# sptbn1 (Spectrin beta chain) in Xenopus tropicalis

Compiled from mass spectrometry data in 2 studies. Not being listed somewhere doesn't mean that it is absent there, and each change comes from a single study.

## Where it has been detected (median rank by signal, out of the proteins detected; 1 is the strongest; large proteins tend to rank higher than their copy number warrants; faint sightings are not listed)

* back skin  #100 of 2100 (1 study)
* toe tip  #110 of 2300 (1 study)
* toe tip with claw  #320 of 2100 (1 study)
* embryo  #950 of 1900 (1 study)

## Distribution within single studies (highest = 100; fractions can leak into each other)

* back skin 100, toe tip 85, toe tip with claw 27

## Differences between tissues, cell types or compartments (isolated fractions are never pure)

* clawed inner toe tips vs back skin [Xenopus tropicalis]: 3.4x lower (n=3)